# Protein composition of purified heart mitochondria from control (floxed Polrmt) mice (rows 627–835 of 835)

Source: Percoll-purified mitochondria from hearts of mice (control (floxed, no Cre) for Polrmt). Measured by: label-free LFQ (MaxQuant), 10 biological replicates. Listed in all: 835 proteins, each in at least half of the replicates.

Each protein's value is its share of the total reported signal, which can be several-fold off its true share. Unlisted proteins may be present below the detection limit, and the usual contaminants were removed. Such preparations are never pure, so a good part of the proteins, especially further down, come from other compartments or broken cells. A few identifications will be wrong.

Abcb10 (ATP-binding cassette sub-family B member 10, mitochondrial): 23 ppm, found in 9 of 10, usual location: mitochondrion; Mrps18a (Large ribosomal subunit protein mL66): 22 ppm, usual location: mitochondrion; Aars2 (Alanine--tRNA ligase, mitochondrial): 22 ppm, usual location: mitochondrion; Dnajc28 (DnaJ homolog subfamily C member 28): 22 ppm; Timm10b (Mitochondrial import inner membrane translocase subunit Tim10 B): 22 ppm, usual location: mitochondrion; Rpn1 (Dolichyl-diphosphooligosaccharide--protein glycosyltransferase subunit 1): 22 ppm, found in 7 of 10, usual location: endoplasmic reticulum; Pgam2 (Phosphoglycerate mutase 2): 21 ppm; Slc25a51 (Mitochondrial nicotinamide adenine dinucleotide transporter SLC25A51): 21 ppm, usual location: mitochondrion; Trmu (Mitochondrial tRNA-specific 2-thiouridylase 1): 21 ppm, usual location: mitochondrion; Chchd1 (Small ribosomal subunit protein mS37): 21 ppm, found in 7 of 10, usual location: mitochondrion and nucleus; Htra2 (Serine protease HTRA2, mitochondrial): 21 ppm, usual location: mitochondrion; Cat (Catalase): 21 ppm, usual location: peroxisome; Prdx1 (Peroxiredoxin-1): 21 ppm, usual location: cytoplasm; Rpl10a (Large ribosomal subunit protein uL1): 20 ppm, found in 9 of 10, usual location: cytoplasm; Rpl8 (Large ribosomal subunit protein uL2): 20 ppm, found in 6 of 10, usual location: cytoplasm; Itsn1 (Intersectin-1): 20 ppm, found in 7 of 10, usual location: endomembrane system and synapse; Acyp2 (Acylphosphatase-2): 20 ppm; Calr (Calreticulin): 20 ppm, found in 8 of 10, usual location: endoplasmic reticulum and cytoplasm; Lias (Lipoyl synthase, mitochondrial): 20 ppm, usual location: mitochondrion; Mcpt4 (Mast cell protease 4): 20 ppm; Rpl6 (Large ribosomal subunit protein eL6): 20 ppm, found in 9 of 10, usual location: cytoplasm and cytosol; Mtch1 (Mitochondrial carrier homolog 1): 20 ppm, found in 8 of 10, usual location: mitochondrion; Scp2 (Sterol carrier protein 2): 20 ppm, usual location: cytoplasm and peroxisome; Yme1l1 (ATP-dependent zinc metalloprotease YME1L1): 19 ppm, found in 9 of 10, usual location: mitochondrion; Mavs (Mitochondrial antiviral-signaling protein): 19 ppm, usual location: mitochondrion and peroxisome; Rab7a (Ras-related protein Rab-7a): 19 ppm, found in 7 of 10, usual location: cytoplasmic vesicle and phagosome membrane; Gatb (Glutamyl-tRNA(Gln) amidotransferase subunit B, mitochondrial): 19 ppm, usual location: mitochondrion; Ppib (Peptidyl-prolyl cis-trans isomerase B): 19 ppm, found in 9 of 10, usual location: endoplasmic reticulum and melanosome; Msn (Moesin): 19 ppm, usual location: cell membrane and cytoplasm; Rab10 (Ras-related protein Rab-10): 19 ppm, usual location: cytoplasmic vesicle membrane and Golgi.
Cox8a (Cytochrome c oxidase subunit 8A, mitochondrial): 19 ppm, found in 9 of 10, usual location: mitochondrion; Rpl17 (Large ribosomal subunit protein uL22): 18 ppm, found in 7 of 10, usual location: cytoplasm; Rpl15 (Large ribosomal subunit protein eL15): 18 ppm, found in 9 of 10, usual location: cytoplasm; Spr (Sepiapterin reductase): 18 ppm, usual location: cytoplasm; Mmab (Corrinoid adenosyltransferase MMAB): 18 ppm, found in 8 of 10, usual location: mitochondrion; Ppox (Protoporphyrinogen oxidase): 18 ppm, usual location: mitochondrion; Glrx2 (Glutaredoxin-2, mitochondrial): 18 ppm, usual location: mitochondrion and nucleus; Rpl18a (Large ribosomal subunit protein eL20): 17 ppm, found in 9 of 10, usual location: cytoplasm; Rpl24 (Large ribosomal subunit protein eL24): 17 ppm, found in 9 of 10, usual location: cytoplasm; Rpl34 (Large ribosomal subunit protein eL34): 17 ppm, found in 8 of 10, usual location: cytoplasm and cytosol; Etfrf1 (Electron transfer flavoprotein regulatory factor 1): 17 ppm, usual location: mitochondrion; Aldh9a1 (4-trimethylaminobutyraldehyde dehydrogenase): 17 ppm, usual location: cytoplasm and cytosol; Tstd3 (Thiosulfate sulfurtransferase/rhodanese-like domain-containing protein 3): 17 ppm, found in 8 of 10; Card19 (Caspase recruitment domain-containing protein 19): 17 ppm, usual location: endoplasmic reticulum and mitochondrion; Cryzl2 (Quinone oxidoreductase-like protein 2): 16 ppm, found in 9 of 10; Rpl32 (Large ribosomal subunit protein eL32): 16 ppm, found in 6 of 10, usual location: cytoplasm; 2310061I04Rik (RIKEN cDNA 2310061I04 gene): 16 ppm; Pnpla8 (Calcium-independent phospholipase A2-gamma): 16 ppm, usual location: endoplasmic reticulum and mitochondrion; Nars2 (Asparaginyl-tRNA synthetase): 16 ppm, found in 9 of 10, usual location: mitochondrion; Ckm (Creatine kinase M-type): 16 ppm, found in 9 of 10, usual location: cytoplasm; Mtpap (Poly(A) RNA polymerase, mitochondrial): 16 ppm, found in 9 of 10, usual location: cytoplasm and mitochondrion; Hrc (Histidine rich calcium binding protein): 16 ppm; Mtnd1 (NADH-ubiquinone oxidoreductase chain 1): 16 ppm, found in 5 of 10, usual location: mitochondrion; Eef2 (Elongation factor 2): 16 ppm, found in 7 of 10, usual location: cytoplasm and nucleus; Dars2 (Aspartate--tRNA ligase, mitochondrial): 16 ppm, found in 9 of 10, usual location: mitochondrion; Rars2 (Probable arginine--tRNA ligase, mitochondrial): 15 ppm, usual location: mitochondrion; Canx (Calnexin): 15 ppm, usual location: endoplasmic reticulum and mitochondrion; Gpx1 (Glutathione peroxidase 1): 15 ppm, usual location: cytoplasm and mitochondrion; Myh9 (Myosin-9): 15 ppm, found in 8 of 10, usual location: cytoplasm and cytoskeleton; Rpl3 (Large ribosomal subunit protein uL3): 15 ppm, found in 6 of 10, usual location: nucleus and nucleolus.
Alas1 (5-aminolevulinate synthase, non-specific, mitochondrial): 15 ppm, usual location: mitochondrion; Mcu (Calcium uniporter protein, mitochondrial): 15 ppm, found in 7 of 10, usual location: mitochondrion; P4hb (Protein disulfide-isomerase): 15 ppm, found in 8 of 10, usual location: endoplasmic reticulum and melanosome; Nit1 (Deaminated glutathione amidase): 15 ppm, found in 8 of 10, usual location: mitochondrion and cytoplasm; Atp1b1 (Sodium/potassium-transporting ATPase subunit beta-1): 15 ppm, usual location: cell membrane and apical cell membrane; Hdhd3 (Haloacid dehalogenase-like hydrolase domain-containing protein 3): 15 ppm; Tamm41 (Phosphatidate cytidylyltransferase, mitochondrial): 15 ppm, found in 7 of 10, usual location: mitochondrion; Uqcc5 (Ubiquinol-cytochrome c reductase complex assembly factor 5): 14 ppm, found in 9 of 10, usual location: mitochondrion; Ktn1 (Kinectin): 14 ppm, found in 7 of 10, usual location: endoplasmic reticulum; Slc25a1 (Tricarboxylate transport protein, mitochondrial): 14 ppm, usual location: mitochondrion; Trmt10c (tRNA methyltransferase 10 homolog C): 14 ppm, usual location: mitochondrion; Rpl10/Rpl10l (Large ribosomal subunit protein uL16): 14 ppm, found in 9 of 10, usual location: cytoplasm; Dhrs1 (Dehydrogenase/reductase SDR family member 1): 14 ppm, usual location: endoplasmic reticulum; Gpd1l (Glycerol-3-phosphate dehydrogenase 1-like protein): 14 ppm, found in 9 of 10, usual location: cytoplasm; Akap1 (A-kinase anchor protein 1, mitochondrial): 14 ppm, found in 7 of 10, usual location: mitochondrion and endoplasmic reticulum; Rpl28 (Large ribosomal subunit protein eL28): 14 ppm, found in 7 of 10, usual location: cytoplasm; Ttc19 (Tetratricopeptide repeat protein 19, mitochondrial): 14 ppm, found in 7 of 10, usual location: mitochondrion; Nln (Neurolysin, mitochondrial): 14 ppm, found in 7 of 10, usual location: mitochondrion and cytoplasm; Coq4 (Ubiquinone biosynthesis protein COQ4 homolog, mitochondrial): 14 ppm, found in 7 of 10, usual location: mitochondrion; Gcsh (Glycine cleavage system H protein, mitochondrial): 13 ppm, found in 5 of 10, usual location: mitochondrion; Tfb1m (Dimethyladenosine transferase 1, mitochondrial): 13 ppm, found in 8 of 10, usual location: mitochondrion; Actn2 (Alpha-actinin-2): 13 ppm, found in 7 of 10, usual location: cytoplasm and myofibril; Pdf (Peptide deformylase, mitochondrial): 13 ppm, usual location: mitochondrion; Slc30a9 (Proton-coupled zinc antiporter SLC30A9, mitochondrial): 13 ppm, found in 7 of 10, usual location: mitochondrion and nucleus; Ccdc127 (Coiled-coil domain-containing protein 127): 13 ppm, found in 9 of 10; Rpl12 (Large ribosomal subunit protein uL11): 13 ppm, found in 7 of 10, usual location: cytoplasm; Rpl26 (Large ribosomal subunit protein uL24): 13 ppm, found in 7 of 10, usual location: cytoplasm; Qdpr (Dihydropteridine reductase): 13 ppm, found in 8 of 10; Xpnpep3 (Xaa-Pro aminopeptidase 3): 12 ppm, found in 9 of 10, usual location: mitochondrion and cytoplasm; Trnt1 (CCA tRNA nucleotidyltransferase 1, mitochondrial): 12 ppm, usual location: mitochondrion and cytoplasm.
TCAIM (T-cell activation inhibitor, mitochondrial): 12 ppm, found in 9 of 10, usual location: mitochondrion; Cox11 (Cytochrome c oxidase assembly protein COX11, mitochondrial): 12 ppm, found in 9 of 10, usual location: mitochondrion; Flad1 (FAD synthase): 12 ppm, usual location: cytoplasm; Lrrc59 (Leucine-rich repeat-containing protein 59): 12 ppm, found in 8 of 10, usual location: microsome membrane and endoplasmic reticulum; Cma1 (Chymase): 12 ppm, usual location: secreted and cytoplasmic granule; Mrpl35 (Large ribosomal subunit protein bL35m): 11 ppm, found in 8 of 10, usual location: mitochondrion; Sco2 (Protein SCO2 homolog, mitochondrial): 11 ppm, found in 5 of 10, usual location: mitochondrion; Smpx (Small muscular protein): 11 ppm, found in 9 of 10; Tmem177 (Transmembrane protein 177): 11 ppm, found in 8 of 10, usual location: mitochondrion; Mfn2 (Mitofusin-2): 11 ppm, found in 8 of 10, usual location: mitochondrion; Cavin1 (Caveolae-associated protein 1): 11 ppm, found in 6 of 10, usual location: membrane and caveola; Bsg (Basigin): 11 ppm, found in 9 of 10, usual location: cell membrane and photoreceptor inner segment; Sirt4 (NAD-dependent protein lipoamidase sirtuin-4, mitochondrial): 11 ppm, found in 6 of 10, usual location: mitochondrion; Lyrm2 (LYR motif-containing protein 2): 11 ppm, found in 8 of 10, usual location: mitochondrion; Nubpl (Iron-sulfur cluster transfer protein NUBPL): 11 ppm, found in 6 of 10, usual location: mitochondrion; Anxa2 (Annexin A2): 11 ppm, found in 7 of 10, usual location: secreted and extracellular space; Sdhaf4 (Succinate dehydrogenase assembly factor 4, mitochondrial): 11 ppm, found in 9 of 10, usual location: mitochondrion; Dnpep (Aspartyl aminopeptidase): 11 ppm, usual location: cytoplasm; Trak1 (Trafficking kinesin-binding protein 1): 10 ppm, found in 8 of 10, usual location: cytoplasm and nucleus; Foxred1 (FAD-dependent oxidoreductase domain-containing protein 1): 10 ppm, found in 7 of 10, usual location: mitochondrion; Rpl9 (Large ribosomal subunit protein uL6): 10 ppm, found in 7 of 10, usual location: cytoplasm; Rpl14 (Large ribosomal subunit protein eL14): 10 ppm, found in 5 of 10, usual location: cytoplasm; Higd2a (HIG1 domain family member 2A): 9.9 ppm, found in 7 of 10, usual location: mitochondrion; Aldh7a1 (Alpha-aminoadipic semialdehyde dehydrogenase): 9.7 ppm, found in 8 of 10, usual location: cytoplasm and cytosol; Ppm1k (Protein phosphatase Mn(2+)-dependent 1K): 9.7 ppm, usual location: mitochondrion; Cyb5b (Cytochrome b5 type B): 9.5 ppm, found in 5 of 10, usual location: mitochondrion; Ndrg2 (Protein NDRG2): 9.4 ppm, found in 7 of 10, usual location: cytoplasm and perinuclear region; Sfxn3 (Sideroflexin-3): 9.3 ppm, found in 6 of 10, usual location: mitochondrion; Tomm6 (Mitochondrial import receptor subunit TOM6 homolog): 9.2 ppm, usual location: mitochondrion; H1-2 (Histone H1.2): 9.1 ppm, found in 6 of 10, usual location: nucleus and chromosome.
Gsr (Glutathione reductase, mitochondrial): 9 ppm, found in 9 of 10, usual location: mitochondrion and cytoplasm; Sptbn1 (Spectrin beta chain, non-erythrocytic 1): 8.9 ppm, found in 5 of 10, usual location: cytoplasm and cytoskeleton; Pkm (Pyruvate kinase PKM): 8.8 ppm, found in 6 of 10, usual location: cytoplasm and nucleus; Ptcd2 (Pentatricopeptide repeat-containing protein 2, mitochondrial): 8.8 ppm, found in 7 of 10, usual location: mitochondrion; Col6a3 (Collagen, type VI, alpha 3): 8.7 ppm, found in 6 of 10; Cbr1 (Carbonyl reductase [NADPH] 1): 8.5 ppm, found in 7 of 10, usual location: cytoplasm; Dtymk (Thymidylate kinase): 8.5 ppm, found in 6 of 10; Glg1 (Golgi apparatus protein 1): 8.5 ppm, found in 6 of 10, usual location: cell membrane and Golgi; Eef1g (Elongation factor 1-gamma): 8.4 ppm, found in 6 of 10; Rab21 (Ras-related protein Rab-21): 8.4 ppm, found in 6 of 10, usual location: endoplasmic reticulum and Golgi; Armc1 (Armadillo repeat-containing protein 1): 8.4 ppm, found in 5 of 10, usual location: cytoplasm and mitochondrion; Coa5 (Cytochrome c oxidase assembly factor 5): 8.3 ppm, found in 6 of 10; Csrp3 (Cysteine and glycine-rich protein 3): 8.3 ppm, found in 5 of 10, usual location: nucleus and cytoplasm; Fga (Fibrinogen alpha chain): 8.3 ppm, found in 8 of 10, usual location: secreted; Smim26 (Gene model 561, (NCBI)): 8.2 ppm; Pdp2 ([Pyruvate dehydrogenase [acetyl-transferring]]-phosphatase 2, mitochondrial): 7.9 ppm, found in 8 of 10, usual location: mitochondrion; Pycr2 (Pyrroline-5-carboxylate reductase 2): 7.8 ppm, found in 7 of 10, usual location: cytoplasm and mitochondrion; Mrm1 (rRNA methyltransferase 1, mitochondrial): 7.5 ppm, found in 6 of 10, usual location: mitochondrion; Mif (Macrophage migration inhibitory factor): 7.4 ppm, found in 5 of 10, usual location: secreted and cytoplasm; Fam185a (Protein FAM185A): 7.3 ppm; Phyh (Phytanoyl-CoA dioxygenase, peroxisomal): 7.2 ppm, found in 7 of 10, usual location: peroxisome; Col6a1 (Collagen alpha-1(VI) chain): 7.1 ppm, found in 6 of 10, usual location: secreted and extracellular space; Rab5a (Ras-related protein Rab-5A): 6.9 ppm, found in 8 of 10, usual location: cell membrane and early endosome membrane; Aimp1 (Aminoacyl tRNA synthase complex-interacting multifunctional protein 1): 6.9 ppm, found in 6 of 10, usual location: nucleus and cytoplasm; Coa6 (Cytochrome c oxidase assembly factor 6 homolog): 6.8 ppm, found in 5 of 10, usual location: mitochondrion; Rhoa (Transforming protein RhoA): 6.8 ppm, found in 6 of 10, usual location: cell membrane and cytoplasm; Smim8 (Small integral membrane protein 8): 6.7 ppm, found in 5 of 10, usual location: membrane; Ldhd (Probable D-lactate dehydrogenase, mitochondrial): 6.6 ppm, found in 5 of 10, usual location: mitochondrion; Metap1d (Methionine aminopeptidase 1D, mitochondrial): 6.6 ppm, found in 6 of 10, usual location: mitochondrion; Bpnt1 (3'(2'),5'-bisphosphate nucleotidase 1): 6.3 ppm, found in 6 of 10.
Map4 (Microtubule-associated protein 4): 6.2 ppm, found in 7 of 10, usual location: cytoplasm and cytoskeleton; Col6a2 (Collagen alpha-2(VI) chain): 6.1 ppm, found in 5 of 10, usual location: secreted and extracellular space; Trim72 (Tripartite motif-containing protein 72): 6.1 ppm, found in 5 of 10, usual location: cell membrane and sarcolemma; Fkbp8 (Peptidyl-prolyl cis-trans isomerase FKBP8): 6.1 ppm, found in 6 of 10, usual location: mitochondrion; Serbp1 (SERPINE1 mRNA-binding protein 1): 6 ppm, found in 8 of 10, usual location: cytoplasm and nucleus; Lyrm9 (LYR motif-containing protein 9): 5.9 ppm, found in 5 of 10; Smim20 (Small integral membrane protein 20): 5.8 ppm, found in 5 of 10, usual location: mitochondrion and secreted; Pars2 (Probable proline--tRNA ligase, mitochondrial): 5.8 ppm, found in 6 of 10, usual location: mitochondrion; Rpl19 (Large ribosomal subunit protein eL19): 5.7 ppm, found in 6 of 10, usual location: cytoplasm; Txn (Thioredoxin): 5.7 ppm, found in 5 of 10, usual location: nucleus and cytoplasm; Rab2a (Ras-related protein Rab-2A): 5.6 ppm, found in 5 of 10, usual location: endoplasmic reticulum and melanosome; Fbn1 (Fibrillin-1): 5.5 ppm, found in 6 of 10, usual location: secreted and extracellular space; Map7d1 (MAP7 domain-containing protein 1): 5.5 ppm, found in 8 of 10, usual location: cytoplasm and cytoskeleton; Hspb1 (Heat shock protein beta-1): 5.4 ppm, found in 5 of 10, usual location: cytoplasm and nucleus; Pcbp1 (Poly(rC)-binding protein 1): 5.4 ppm, found in 6 of 10, usual location: nucleus and cytoplasm; Sardh (Sarcosine dehydrogenase, mitochondrial): 5.4 ppm, found in 6 of 10, usual location: mitochondrion; Nipsnap3b (Protein NipSnap homolog 3B): 5.3 ppm, found in 5 of 10, usual location: cytoplasm and cytosol; Nme3 (Nucleoside diphosphate kinase 3): 5.3 ppm, found in 5 of 10, usual location: mitochondrion and cytoplasm; Mrps18c (Small ribosomal subunit protein bS18m): 5.2 ppm, found in 5 of 10, usual location: mitochondrion; Mtg1 (Mitochondrial ribosome-associated GTPase 1): 5.2 ppm, found in 5 of 10, usual location: mitochondrion; Myl6 (Myosin light polypeptide 6): 5.1 ppm, found in 5 of 10; Oma1 (Metalloendopeptidase OMA1, mitochondrial): 5.1 ppm, found in 5 of 10, usual location: mitochondrion; Afg3l1 (Mitochondrial inner membrane m-AAA protease component AFG3L1): 5 ppm, found in 6 of 10, usual location: mitochondrion; Cavin2 (Caveolae-associated protein 2): 4.9 ppm, found in 6 of 10, usual location: cytoplasm and cytosol; Gnb2 (Guanine nucleotide-binding protein G(I)/G(S)/G(T) subunit beta-2): 4.8 ppm, found in 5 of 10, usual location: cytoplasm and perinuclear region; Bnip3 (BCL2/adenovirus E1B 19 kDa protein-interacting protein 3): 4.6 ppm, found in 7 of 10, usual location: mitochondrion; Gfer (FAD-linked sulfhydryl oxidase ALR): 4.6 ppm, found in 5 of 10, usual location: mitochondrion; Col1a2 (Collagen alpha-2(I) chain): 4.6 ppm, found in 6 of 10, usual location: secreted and extracellular space; Uqcc6 (Ubiquinol-cytochrome c reductase complex assembly factor 6): 4.5 ppm, found in 5 of 10, usual location: mitochondrion; Thnsl1 (Threonine synthase-like 1): 4.5 ppm, found in 7 of 10.
Triap1 (TP53-regulated inhibitor of apoptosis 1): 4.4 ppm, found in 7 of 10, usual location: mitochondrion; Timm22 (Mitochondrial import inner membrane translocase subunit Tim22): 4.3 ppm, found in 5 of 10, usual location: mitochondrion; Lamc1 (Laminin subunit gamma-1): 4.3 ppm, found in 5 of 10, usual location: secreted and extracellular space; Snd1 (Staphylococcal nuclease domain-containing protein 1): 4.2 ppm, found in 6 of 10, usual location: cytoplasm and nucleus; Rpl38 (Large ribosomal subunit protein eL38): 4.2 ppm, found in 6 of 10, usual location: cytoplasm; Tnnc1 (Troponin C, slow skeletal and cardiac muscles): 4.2 ppm, found in 5 of 10; Ctsd (Cathepsin D): 4 ppm, found in 5 of 10, usual location: lysosome and melanosome; Mtif3 (Translation initiation factor IF-3, mitochondrial): 4 ppm, found in 5 of 10, usual location: mitochondrion; Slc25a24 (Mitochondrial adenyl nucleotide antiporter SLC25A24): 3.9 ppm, found in 5 of 10, usual location: mitochondrion; Slc27a1 (Long-chain fatty acid transport protein 1): 3.9 ppm, found in 6 of 10, usual location: cell membrane and mitochondrion; Hax1 (HCLS1-associated protein X-1): 3.7 ppm, found in 7 of 10, usual location: mitochondrion and endoplasmic reticulum; Tagln2 (Transgelin-2): 3.6 ppm, found in 6 of 10; Kars1 (Lysine--tRNA ligase): 3.6 ppm, found in 5 of 10, usual location: cytoplasm and cytosol; Gars1 (Glycine--tRNA ligase): 3.6 ppm, found in 9 of 10, usual location: cytoplasm and mitochondrion; Mtrfr (Mitochondrial translation release factor in rescue): 3.5 ppm, found in 5 of 10, usual location: mitochondrion; Asph (Aspartyl/asparaginyl beta-hydroxylase): 3.4 ppm, found in 5 of 10, usual location: endoplasmic reticulum and sarcoplasmic reticulum membrane; Tln1 (Talin-1): 3.3 ppm, found in 9 of 10, usual location: cell projection and ruffle membrane; Septin7 (Septin-7): 3.3 ppm, found in 5 of 10, usual location: cytoplasm and chromosome; Ehd1 (EH domain-containing protein 1): 3.3 ppm, found in 5 of 10, usual location: recycling endosome membrane and early endosome membrane; Myom2 (Myomesin 2): 3 ppm, found in 5 of 10; Calm1 (Calmodulin): 2.9 ppm, found in 5 of 10; Gm20425: 2.8 ppm, found in 5 of 10; Plin4 (Perilipin-4): 2.7 ppm, found in 5 of 10, usual location: cell membrane and cytoplasm; Sdhaf3 (Succinate dehydrogenase assembly factor 3, mitochondrial): 2.7 ppm, found in 5 of 10, usual location: mitochondrion; Nt5dc2 (5'-nucleotidase domain containing 2): 2.4 ppm, found in 6 of 10; Aldh18a1 (Delta-1-pyrroline-5-carboxylate synthase): 2.2 ppm, found in 6 of 10, usual location: mitochondrion; H2ac12/H2aj/H2ac15/… (Histone H2A type 1-H): 2.2 ppm, found in 5 of 10, usual location: nucleus and chromosome; Hnrnpa2b1 (Heterogeneous nuclear ribonucleoproteins A2/B1): 2 ppm, found in 5 of 10, usual location: nucleus and nucleoplasm; Rab8a (Ras-related protein Rab-8A): 1.2 ppm, found in 5 of 10, usual location: cell membrane and Golgi.